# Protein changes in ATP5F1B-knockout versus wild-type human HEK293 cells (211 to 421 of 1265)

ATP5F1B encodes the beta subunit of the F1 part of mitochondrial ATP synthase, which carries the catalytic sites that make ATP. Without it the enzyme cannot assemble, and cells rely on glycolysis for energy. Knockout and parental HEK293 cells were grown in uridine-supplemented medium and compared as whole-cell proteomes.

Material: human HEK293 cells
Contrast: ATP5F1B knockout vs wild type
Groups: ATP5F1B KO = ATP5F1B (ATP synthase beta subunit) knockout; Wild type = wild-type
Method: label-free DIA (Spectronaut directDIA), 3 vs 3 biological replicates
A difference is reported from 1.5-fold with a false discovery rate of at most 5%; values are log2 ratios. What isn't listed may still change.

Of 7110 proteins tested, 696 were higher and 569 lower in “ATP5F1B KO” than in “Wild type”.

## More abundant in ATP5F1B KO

| Gene name | Log2 ratio |
| --- | --- |
| ACTBL2 | +1.5 |
| SLC2A1 | +1.5 |
| CPS1 | +1.5 |
| GUSB | +1.5 |
| GGT1 | +1.5 |
| CLU | +1.5 |
| MICAL2 | +1.5 |
| MYH11 | +1.5 |
| JUN | +1.5 |
| LGALS1 | +1.5 |
| SPECC1 | +1.4 |
| SPARC | +1.4 |
| GAA | +1.4 |
| LAMB2 | +1.4 |
| PPP1R13L | +1.4 |
| CYBRD1 | +1.4 |
| MYH9 | +1.4 |
| P4HA2 | +1.4 |
| CTBS | +1.4 |
| ETHE1 | +1.4 |
| NIBAN1 | +1.4 |
| MAN2B2 | +1.4 |
| FHIP2B | +1.4 |
| TAGLN2 | +1.3 |
| SERPINB1 | +1.3 |
| AHNAK2 | +1.3 |
| SDHAF4 | +1.3 |
| PALLD | +1.3 |
| OPTN | +1.3 |
| SVIL | +1.3 |
| ACTN1 | +1.3 |
| COL12A1 | +1.3 |
| MCAM | +1.3 |
| MOSPD1 | +1.3 |
| PPIC | +1.3 |
| MOCOS | +1.3 |
| SHROOM2 | +1.3 |
| ANLN | +1.3 |
| COL4A2 | +1.3 |
| ENPEP | +1.3 |
| TPST1 | +1.3 |
| APOE | +1.3 |
| MYH14 | +1.3 |
| FHL3 | +1.3 |
| SDF2 | +1.3 |
| PCK2 | +1.3 |
| P3H2 | +1.3 |
| CPT1A | +1.2 |
| SLC26A11 | +1.2 |
| MAFK | +1.2 |
| SPECC1L | +1.2 |
| RRAS | +1.2 |
| YAP1 | +1.2 |
| AHNAK | +1.2 |
| INA | +1.2 |
| CTSB | +1.2 |
| SMIM1 | +1.2 |
| ANXA4 | +1.2 |
| DIAPH3 | +1.2 |
| ABCD1 | +1.2 |
| DNM1 | +1.2 |
| KRT19 | +1.2 |
| CASP8 | +1.2 |
| OCIAD2 | +1.2 |
| TACC2 | +1.2 |
| ARG2 | +1.2 |
| MYADM | +1.2 |
| RIPK1 | +1.2 |
| CAVIN1 | +1.2 |
| EML2 | +1.2 |
| POLI | +1.2 |
| IFI30 | +1.2 |
| LMCD1 | +1.2 |
| NFKB2 | +1.2 |
| MAN2B1 | +1.2 |
| SMPDL3B | +1.2 |
| FAM83G | +1.2 |
| NHLRC3 | +1.2 |
| SERPINH1 | +1.2 |
| RAB32 | +1.2 |
| TBCK | +1.2 |
| SLC25A24 | +1.2 |
| SCARB2 | +1.1 |

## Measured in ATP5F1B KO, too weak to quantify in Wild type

| Gene | Replicates detected |
| --- | --- |
| AP4E1 | 3/3 |
| TIMP2 | 3/3 |
| REPS2 | 3/3 |
| ABHD15 | 3/3 |
| ABCA8 | 3/3 |
| LAMC2 | 3/3 |
| NT5E | 3/3 |
| CYRIA | 3/3 |
| TGFB1I1 | 3/3 |
| GAP43 | 3/3 |
| IQSEC2 | 3/3 |
| TBC1D25 | 3/3 |
| NDRG4 | 3/3 |
| UNC13C | 3/3 |
| ICA1L | 3/3 |
| CARD19 | 3/3 |
| AHR | 3/3 |
| PTPRE | 3/3 |
| EFNA5 | 3/3 |
| SHROOM1 | 3/3 |
| CRYAB | 3/3 |
| C7orf25 | 3/3 |
| ZFTRAF1 | 3/3 |
| TROAP | 3/3 |
| SULT1C2 | 3/3 |
| ACSL6 | 3/3 |
| GMIP | 3/3 |
| IRF6 | 3/3 |
| UBE2L6 | 3/3 |
| IRF5 | 3/3 |
| DNAJB9 | 3/3 |
| RHBDD3 | 3/3 |
| LRP1B | 3/3 |
| PITPNM1 | 3/3 |
| CDKN1B | 3/3 |
| TMCC1 | 3/3 |
| SMYD2 | 3/3 |
| PAQR9 | 3/3 |
| MLXIP | 3/3 |
| WWC3 | 3/3 |
| TRIM36 | 3/3 |
| FIG4 | 3/3 |
| GPRASP2 | 3/3 |
| ZSCAN26 | 3/3 |

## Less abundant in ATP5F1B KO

| Gene | Log2 ratio |
| --- | --- |
| MRPL49 | -1.5 |
| KHDRBS3 | -1.5 |
| C8orf82 | -1.5 |
| COQ6 | -1.5 |
| FAR1 | -1.5 |
| CYBA | -1.5 |
| H1-6 | -1.5 |
| MAOA | -1.5 |
| GTPBP6 | -1.4 |
| UQCC1 | -1.4 |
| GADD45GIP1 | -1.4 |
| IRS4 | -1.4 |
| HSD17B8 | -1.4 |
| TXNDC16 | -1.4 |
| NDUFB2 | -1.4 |
| NDUFA8 | -1.4 |
| MRPL34 | -1.4 |
| MRPL30 | -1.4 |
| RPUSD3 | -1.4 |
| CHCHD1 | -1.4 |
| TSPYL2 | -1.4 |
| FAR2 | -1.4 |
| ATXN7L3B | -1.4 |
| COQ8A | -1.4 |
| MRPS18A | -1.4 |
| HDHD5 | -1.4 |
| NRSN2 | -1.4 |
| MRM1 | -1.4 |
| BMPR1A | -1.4 |
| ALDOC | -1.3 |
| BCL11A | -1.3 |
| COQ5 | -1.3 |
| RPUSD4 | -1.3 |
| MRPL58 | -1.3 |
| MRPL19 | -1.3 |
| MRPL18 | -1.3 |
| MRPL17 | -1.3 |
| CD99 | -1.3 |
| MRPS12 | -1.3 |
| MRPL55 | -1.3 |
| MRPS23 | -1.3 |
| GNG10 | -1.3 |
| MRPL14 | -1.3 |
| MTARC1 | -1.3 |
| NEO1 | -1.3 |
| PRORP | -1.3 |
| MRPL27 | -1.3 |
| DLX6 | -1.3 |
| NDUFB5 | -1.3 |
| MRPL11 | -1.3 |
| MRPL28 | -1.3 |
| SIX1 | -1.3 |
| MTG1 | -1.3 |
| MRPL45 | -1.3 |
| MRPS26 | -1.3 |
| ANOS1 | -1.3 |
| AXIN1 | -1.2 |
| MRPL16 | -1.2 |
| SLC38A2 | -1.2 |
| ITPK1 | -1.2 |
| PALD1 | -1.2 |
| IDI1 | -1.2 |
| MRPL3 | -1.2 |
| TNFRSF10A | -1.2 |
| MRPL21 | -1.2 |
| APRT | -1.2 |
| MRPL57 | -1.2 |
| CNNM1 | -1.2 |
| MRPL48 | -1.2 |
| MRPL38 | -1.2 |
| MRPS11 | -1.2 |
| MRPL23 | -1.2 |
| MRPL41 | -1.2 |
| UQCRB | -1.2 |
| COQ3 | -1.2 |
| NDUFA3 | -1.2 |
| INPP4B | -1.2 |
| MRPL13 | -1.2 |
| UQCC2 | -1.2 |
| L3HYPDH | -1.2 |
| MRPL54 | -1.2 |
| SLC4A7 | -1.2 |
| NDUFA9 | -1.2 |
| LDLR | -1.2 |